## PF3D7_0519000 (Histone RNA hairpin-binding protein, putative), Plasmodium falciparum

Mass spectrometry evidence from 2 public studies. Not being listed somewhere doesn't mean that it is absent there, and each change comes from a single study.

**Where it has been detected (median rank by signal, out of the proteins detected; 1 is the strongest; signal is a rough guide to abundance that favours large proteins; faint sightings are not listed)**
gametocytes — rank 400 of 4700 (1 study)
cultured cells — rank 1700 of 3800 (2 studies, 820 to 2600)

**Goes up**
DPL deletion vs wild type, day 12 — Plasmodium falciparum IGP2 gametocytes in cultured human red blood cells — 1.8x (n=4)